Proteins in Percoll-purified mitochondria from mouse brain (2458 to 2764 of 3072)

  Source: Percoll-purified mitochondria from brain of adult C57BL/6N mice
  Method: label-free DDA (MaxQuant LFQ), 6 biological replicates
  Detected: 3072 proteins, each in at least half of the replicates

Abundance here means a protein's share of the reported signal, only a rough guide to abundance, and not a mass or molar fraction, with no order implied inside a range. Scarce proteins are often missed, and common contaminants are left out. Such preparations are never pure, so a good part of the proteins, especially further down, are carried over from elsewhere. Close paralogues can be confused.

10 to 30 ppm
  Aminoacylase-1 (Acy1)
  Mitochondrial 10-formyltetrahydrofolate dehydrogenase (Aldh1l2)
  Ubiquitin-like-conjugating enzyme ATG3 (Atg3)
  Coiled-coil domain-containing protein 93 (Ccdc93)
  Chromogranin-A (Chga)
  Cytochrome c oxidase assembly factor 6 homolog (Coa6)
  CXXC motif containing zinc binding protein (Czib)
  Diacylglycerol kinase beta (Dgkb)
  Embigin (Emb)
  Ectonucleoside triphosphate diphosphohydrolase 2 (Entpd2)
  Epoxide hydrolase 1 (Ephx1)
  Voltage-gated potassium channel KCNC1 (Kcnc1)
  Lysophosphatidylcholine acyltransferase 2 (Lpcat2)
  MAP7 domain-containing protein 1 (Map7d1)
  Peptide chain release factor 1-like, mitochondrial (Mtrf1l)
  Polyadenylate-binding protein-interacting protein 1 (Paip1)
  Guanine nucleotide-exchange factor SEC12 (Preb)
  RELT-like protein 2 (Rell2)
  Rho-related GTP-binding protein RhoG (Rhog)
  Sphingosine 1-phosphate receptor 1 (S1pr1)
  Secretogranin-3 (Scg3)
  Solute carrier family 25 member 32 (Slc25a32)
  Sodium/hydrogen exchanger 6 (Slc9a6)
  Serine/threonine-protein kinase TAO1 (Taok1)
  Fructose-2,6-bisphosphatase TIGAR (Tigar)
  Transmembrane emp24 domain-containing protein 9 (Tmed9)
  Transmembrane protein 43 (Tmem43)
  UBX domain-containing protein 4 (Ubxn4)
  Vacuolar protein sorting-associated protein 16 homolog (Vps16)
  Vacuolar protein-sorting-associated protein 25 (Vps25)

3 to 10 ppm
  Alanyl-tRNA editing protein Aarsd1 (Aarsd1)
  Putative protein-lysine deacylase ABHD14B (Abhd14b)
  Actin-binding LIM protein 3 (Ablim3)
  Arf-GAP with coiled-coil, ANK repeat and PH domain-containing protein 2 (Acap2)
  Acyl-CoA-binding domain-containing protein 6 (Acbd6)
  Acetylcholinesterase (Ache)
  Lysosomal acid phosphatase (Acp2)
  Adenylate cyclase type 1 (Adcy1)
  Pituitary adenylate cyclase-activating polypeptide type I receptor (Adcyap1r1)
  Adhesion G-protein coupled receptor G1 (Adgrg1)
  ADP-dependent glucokinase (Adpgk)
  Arf-GAP with GTPase, ANK repeat and PH domain-containing protein 3 (Agap3)
  1,5-anhydro-D-fructose reductase (Akr1e2)
  Delta-aminolevulinic acid dehydratase (Alad)
  APC membrane recruitment protein 2 (Amer2)
  Amyloid beta precursor like protein 1 (Aplp1)
  Amyloid beta precursor like protein 2 (Aplp2)
  Adenine phosphoribosyltransferase (Aprt)
  Serine/threonine-protein kinase A-Raf (Araf)
  Brefeldin A-inhibited guanine nucleotide-exchange protein 3 (Arfgef3)
  Rho GTPase-activating protein 5 (Arhgap5)
  Rho guanine nucleotide exchange factor 9 (Arhgef9)
  cAMP-regulated phosphoprotein 19 (Arpp19)
  Arsenite methyltransferase (As3mt)
  Atlastin-3 (Atl3)
  Endoplasmic reticulum transmembrane helix translocase (Atp13a1)
  Barrier-to-autointegration factor (Banf1)
  Breast cancer anti-estrogen resistance protein 1 (Bcar1)
  Bone morphogenetic protein receptor type-2 (Bmpr2)
  Serine/threonine-protein kinase B-raf (Braf)
  BMP/retinoic acid-inducible neural-specific protein 1 (Brinp1)
  BSD domain-containing protein 1 (Bsdc1)
  Complement C1q tumor necrosis factor-related protein 4 (C1qtnf4)
  Carbonic anhydrase 5B, mitochondrial (Ca5b)
  Carbonic anhydrase-related protein (Ca8)
  Calcium/calmodulin-dependent protein kinase type 1 (Camk1)
  Calmodulin-regulated spectrin-associated protein 2 (Camsap2)
  Calpain-5 (Capn5)
  Cysteine--tRNA ligase, cytoplasmic (Cars1)
  Vacuolar fusion protein CCZ1 homolog (Ccz1)
  ADP-ribosyl cyclase/cyclic ADP-ribose hydrolase 1 (Cd38)
  CD9 antigen (Cd9)
  Serine/threonine-protein kinase MRCK alpha (Cdc42bpa)
  CDC42 small effector protein 2 (Cdc42se2)
  Cyclin-dependent kinase 14 (Cdk14)
  Cyclin-dependent kinase-like 5 (Cdkl5)
  Coiled-coil-helix-coiled-coil-helix domain-containing protein 7 (Chchd7)
  Chitinase domain-containing protein 1 (Chid1)
  Charged multivesicular body protein 1B2 (Chmp1b2)
  Charged multivesicular body protein 3 (Chmp3)
  C-type lectin domain family 2 member L (Clec2l)
  Calmin (Clmn)
  Carboxymethylenebutenolidase homolog (Cmbl)
  Cx9C motif-containing protein 4 (Cmc4)
  CKLF-like MARVEL transmembrane domain-containing protein 5 (Cmtm5)
  Protein canopy homolog 3 (Cnpy3)
  Contactin-associated protein-like 4 (Cntnap4)
  Coronin-2A (Coro2a)
  Carboxypeptidase Q (Cpq)
  Quinone oxidoreductase-like protein 1 (Cryzl1)
  Casein kinase I isoform epsilon (Csnk1e)
  CTP synthase 2 (Ctps2)
  Fractalkine (Cx3cl1)
  D-amino-acid oxidase (Dao)
  DDB1- and CUL4-associated factor 7 (Dcaf7)
  Serine/threonine-protein kinase DCLK2 (Dclk2)
  DCN1-like protein 1 (Dcun1d1)
  Triacylglycerol hydrolase DDHD2 (Ddhd2)
  Probable ATP-dependent RNA helicase DDX6 (Ddx6)
  Diacylglycerol kinase theta (Dgkq)
  ATP-dependent RNA helicase DHX30 (Dhx30)
  DnaJ homolog subfamily A member 4 (Dnaja4)
  DnaJ homolog subfamily C member 28 (Dnajc28)
  DnaJ homolog subfamily C member 3 (Dnajc3)
  Dedicator of cytokinesis protein 3 (Dock3)
  EH domain-binding protein 1 (Ehbp1)
  Eukaryotic translation initiation factor 1A, X-chromosomal (Eif1ax/Eif1a)
  Eukaryotic translation initiation factor 2 subunit 2 (Eif2s2)
  Eukaryotic translation initiation factor 3 subunit B (Eif3b)
  Eukaryotic translation initiation factor 3 subunit C (Eif3c)
  Eukaryotic translation initiation factor 3 subunit F (Eif3f)
  ER membrane protein complex subunit 3 (Emc3)
  Endoplasmic reticulum membrane protein complex subunit 7 (Emc7)
  Emerin (Emd)
  Echinoderm microtubule-associated protein-like 1 (Eml1)
  Echinoderm microtubule-associated protein-like 2 (Eml2)
  Glycerophosphocholine cholinephosphodiesterase ENPP6 (Enpp6)
  Protein FAM177A1 (Fam177a1)
  Protein FAM210B, mitochondrial (Fam210b)
  Protein FAM241B (Fam241b)
  Phenylalanine--tRNA ligase, mitochondrial (Fars2)
  Phenylalanine--tRNA ligase beta subunit (Farsb)
  FAST kinase domain-containing protein 2, mitochondrial (Fastkd2)
  F-box only protein 41 (Fbxo41)
  Fermitin family homolog 2 (Fermt2)
  Fibroblast growth factor 1 (Fgf1)
  Peptidyl-prolyl cis-trans isomerase FKBP1B (Fkbp1b)
  Formin-binding protein 1-like (Fnbp1l)
  FUN14 domain-containing protein 1 (Fundc1)
  RNA-binding protein FXR1 (Fxr1)
  Gamma-aminobutyric acid receptor subunit beta-1 (Gabrb1)
  Gamma-aminobutyric acid receptor subunit beta-3 (Gabrb3)
  Galactocerebrosidase (Galc)
  1,4-alpha-glucan-branching enzyme (Gbe1)
  Golgi to ER traffic protein 4 homolog (Get4)
  Gamma-glutamylcyclotransferase (Ggct)
  Geranylgeranyl pyrophosphate synthase (Ggps1)
  PDZ domain-containing protein GIPC1 (Gipc1)
  GDP-mannose 4,6 dehydratase (Gmds)
  Mannose-1-phosphate guanylyltransferase regulatory subunit alpha (Gmppa)
  N-acetylglucosamine-6-sulfatase (Gns)
  G-protein coupled receptor 37-like 1 (Gpr37l1)
  G protein-regulated inducer of neurite outgrowth 3 (Gprin3)
  Protein C10 (Grcc10)
  Glutathione synthetase (Gss)
  Guanylate cyclase soluble subunit alpha-1 (Gucy1a1)
  Guanylate cyclase soluble subunit alpha-2 (Gucy1a2)
  Huntingtin-associated protein 1 (Hap1)
  Protein deacetylase HDAC6 (Hdac6)
  Probable E3 ubiquitin-protein ligase HERC4 (Herc4)
  Islet cell autoantigen 1 (Ica1)
  Phosphatidylinositol 4,5-bisphosphate 5-phosphatase A (Inpp5j)
  Interactor protein for cytohesin exchange factors 1 (Ipcef1)
  Importin-7 (Ipo7)
  Isochorismatase domain-containing protein 2B (Isoc2b)
  T-cell immunomodulatory protein (Itfg1)
  Voltage-gated potassium channel KCNC3 (Kcnc3)
  Kinesin-like protein KIF3A (Kif3a)
  Importin subunit alpha-5 (Kpna1)
  Importin subunit alpha-3 (Kpna4)
  Ragulator complex protein LAMTOR2 (Lamtor2)
  Lysocardiolipin acyltransferase 1 (Lclat1)
  Leucine carboxyl methyltransferase 1 (Lcmt1)
  Leucine-rich repeat LGI family member 2 (Lgi2)
  Protein ERGIC-53 (Lman1)
  Acyl-CoA:lysophosphatidylglycerol acyltransferase 1 (Lpgat1)
  Melanoma-associated antigen D1 (Maged1)
  MAM domain-containing glycosylphosphatidylinositol anchor protein 2 (Mdga2)
  Methionine aminopeptidase 2 (Metap2)
  Mitoguardin 1 (Miga1)
  Ubiquitin carboxyl-terminal hydrolase MINDY-2 (Mindy2)
  Myeloid leukemia factor 2 (Mlf2)
  Mitochondrial inner membrane protein Mpv17 (Mpv17)
  Methylthioribose-1-phosphate isomerase (Mri1)
  Large ribosomal subunit protein bL20m (Mrpl20)
  Large ribosomal subunit protein bL33m (Mrpl33)
  Small ribosomal subunit protein uS11m (Mrps11)
  Myocardin-related transcription factor B (Mrtfb)
  Mitochondrial ribosome-associated GTPase 1 (Mtg1)
  5-taurinomethyluridine-[tRNA] synthase subunit MTO1, mitochondrial (Mto1)
  Serine/threonine-protein kinase mTOR (Mtor)
  N-alpha-acetyltransferase 15, NatA auxiliary subunit (Naa15)
  N-acylethanolamine-hydrolyzing acid amidase (Naaa)
  N-acetyl-D-glucosamine kinase (Nagk)
  Nicotinamide phosphoribosyltransferase (Nampt)
  Ncbp2 antisense 2 (head to head) (Ncbp2as2)
  Nicastrin (Ncstn)
  Neogenin (Neo1)
  NmrA-like family domain-containing protein 1 (Nmral1)
  Glycylpeptide N-tetradecanoyltransferase 1 (Nmt1)
  Nucleolar protein 3 (Nol3)
  NAD(P)H dehydrogenase [quinone] 1 (Nqo1)
  Ribosyldihydronicotinamide dehydrogenase [quinone] (Nqo2)
  Sterol-4-alpha-carboxylate 3-dehydrogenase, decarboxylating (Nsdhl)
  NT-3 growth factor receptor (Ntrk3)
  ADP-sugar pyrophosphatase (Nudt5)
  NACHT and WD repeat domain-containing protein 2 (Nwd2)
  5-oxoprolinase (Oplah)
  Oxysterol-binding protein-related protein 2 (Osbpl2)
  Protein OSCP1 (Oscp1)
  Protein kinase C and casein kinase II substrate protein 3 (Pacsin3)
  Presenilin-associated rhomboid-like protein, mitochondrial (Parl)
  Pterin-4-alpha-carbinolamine dehydratase (Pcbd1)
  OL-protocadherin isoform (Pcdh10)
  3',5'-cyclic-AMP phosphodiesterase 4D (Pde4d)
  Peptide deformylase, mitochondrial (Pdf)
  Peflin (Pef1)
  Protein PET100 homolog, mitochondrial (Pet100)
  Protein PET117 homolog, mitochondrial (Pet117)
  Phosphoglycerate mutase 2 (Pgam2)
  PiggyBac transposable element-derived protein 5 (Pgbd5)
  Phosphoacetylglucosamine mutase (Pgm3)
  Phosphatidylinositol 4-kinase type 2-alpha (Pi4k2a)
  GPI-anchor transamidase component PIGS (Pigs)
  Cytoplasmic phosphatidylinositol transfer protein 1 (Pitpnc1)
  Lysosomal phospholipase A and acyltransferase (Pla2g15)
  1-phosphatidylinositol 4,5-bisphosphate phosphodiesterase delta-1 (Plcd1)
  1-phosphatidylinositol 4,5-bisphosphate phosphodiesterase gamma-1 (Plcg1)
  Perilipin-3 (Plin3)
  Probable thioesterase PNKD (Pnkd)
  Serine/threonine-protein phosphatase 6 regulatory subunit 2 (Ppp6r2)
  5'-AMP-activated protein kinase catalytic subunit alpha-1 (Prkaa1)
  Phosphoserine phosphatase (Psph)
  Prostaglandin reductase 2 (Ptgr2)
  Prothymosin alpha (Ptma)
  Protein tyrosine phosphatase type IVA 2 (Ptp4a2/Ptp4a1)
  Tyrosine-protein phosphatase non-receptor type 23 (Ptpn23)
  Putative peptidyl-tRNA hydrolase PTRHD1 (Ptrhd1)
  Ras-related protein Rab-12 (Rab12)
  Ras-related protein Rab-22A (Rab22a)
  Ras-related protein Rab-4A (Rab4a)
  Ras-related protein Rab-9A (Rab9a)
  Ras-related protein Rab-9B (Rab9b)
  Ras-related protein Ral-B (Ralb)
  Retinol-binding protein 1 (Rbp1)
  Reticulocalbin-1 (Rcn1)
  RalBP1-associated Eps domain-containing protein 2 (Reps2)
  RNA-binding protein Ro60 (RO60)
  Small ribosomal subunit protein eS12 (Rps12)
  RUN domain-containing protein 3A (Rundc3a)
  Small COPII coat GTPase SAR1B (Sar1b)
  NAD(+) hydrolase SARM1 (Sarm1)
  Sec1 family domain-containing protein 1 (Scfd1)
  Sodium channel protein type 1 subunit alpha (Scn1a)
  Syndecan-3 (Sdc3)
  Syntenin-1 (Sdcbp)
  Stromal cell-derived factor 2-like protein 1 (Sdf2l1)
  Succinate dehydrogenase assembly factor 3, mitochondrial (Sdhaf3)
  SERPINE1 mRNA-binding protein 1 (Serbp1)
  Sideroflexin-4 (Sfxn4)
  Protein shisa-9 (Shisa9)
  Serine/threonine-protein kinase SIK3 (Sik3)
  Solute carrier family 12 member 6 (Slc12a6)
  Sodium-dependent phosphate transporter 1 (Slc20a1)
  Mitochondrial basic amino acids transporter (Slc25a29)
  Solute carrier family 25 member 36 (Slc25a36)
  Slc35a4
  Zinc transporter ZIP12 (Slc39a12)
  Zinc transporter ZIP6 (Slc39a6)
  Choline transporter-like protein 2 (Slc44a2)
  Anion exchange protein 3 (Slc4a3)
  Electroneutral sodium bicarbonate exchanger 1 (Slc4a8)
  Sodium/hydrogen exchanger 7 (Slc9a7)
  Essential MCU regulator, mitochondrial (Smdt1)
  Sphingomyelin phosphodiesterase (Smpd1)
  Sorting nexin-16 (Snx16)
  Sorting nexin-18 (Snx18)
  SPARC (Sparc)
  Spartin (Spart)
  Protein spire homolog 1 (Spire1)
  SRSF protein kinase 2 (Srpk2)
  Signal recognition particle receptor subunit beta (Srprb)
  Translocon-associated protein subunit alpha (Ssr1)
  Dolichyl-diphosphooligosaccharide--protein glycosyltransferase subunit STT3B (Stt3b)
  Syntaxin-16 (Stx16)
  Syntaxin-17 (Stx17)
  Syntaxin-6 (Stx6)
  Small VCP/p97-interacting protein (Svip)
  Synapse-associated protein 1 (Syap1)
  Synaptotagmin-5 (Syt5)
  Serine/threonine-protein kinase TAO3 (Taok3)
  Calcineurin B homologous protein 3 (Tesc)
  Transferrin receptor protein 1 (Tfrc)
  Thrombospondin type-1 domain-containing protein 7A (Thsd7a)
  Voltage-gated monoatomic cation channel TMEM109 (Tmem109)
  Transmembrane protein 163 (Tmem163)
  Novel acetylcholine receptor chaperone (Tmem35a)
  Transportin-2 (Tnpo2)
  Trafficking protein particle complex subunit 12 (Trappc12)
  Trafficking protein particle complex 8 (Trappc8)
  Trafficking protein particle complex subunit 9 (Trappc9)
  Tripartite motif-containing 9 (Trim9)
  Hamartin (Tsc1)
  Tuberin (Tsc2)
  Tetratricopeptide repeat protein 1 (Ttc1)
  Tubulin gamma-1 chain (Tubg1/Tubg2)
  Thioredoxin domain-containing protein 12 (Txndc12)
  UDP-N-acetylhexosamine pyrophosphorylase-like protein 1 (Uap1l1)
  Ubiquitin-protein ligase E3A (Ube3a)
  Ubiquitin-like protein 4A (Ubl4a)
  Spermatogenesis-defective protein 39 homolog (Vipas39)
  Vacuolar protein sorting-associated protein 11 homolog (Vps11)
  Vacuolar protein sorting-associated protein 33A (Vps33a)
  Vacuolar protein sorting-associated protein 4B (Vps4b)
  Vacuolar protein sorting-associated protein 53 homolog (Vps53)
  Exportin-1 (Xpo1)
  Zinc finger FYVE domain-containing protein 1 (Zfyve1)